Staphylococcus aureus pdhC – Dihydrolipoyllysine-residue acetyltransferase component of pyruvate dehydrogenase complex [Q59821]

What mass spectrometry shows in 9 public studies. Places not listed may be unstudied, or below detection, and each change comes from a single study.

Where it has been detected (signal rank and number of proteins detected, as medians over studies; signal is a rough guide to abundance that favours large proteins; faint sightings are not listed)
* cultured cells	no. 27 of 960 (7 studies, 9 to 65)

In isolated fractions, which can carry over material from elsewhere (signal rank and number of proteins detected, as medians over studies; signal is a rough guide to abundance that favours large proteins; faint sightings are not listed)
* cultured cells, insoluble fraction	no. 10 of 600 (1 study)
* cultured cells, cytoplasm	no. 46 of 730 (1 study)

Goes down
* Staphylococcus aureus strain BPH2760 cultured cells; pooled human serum (2 h) vs RPMI 1640 medium (2 h): 1.6x (n=6)
* Staphylococcus aureus strain BPH2819 cultured cells; pooled human serum (2 h) vs RPMI 1640 medium (2 h): 1.5x (n=6)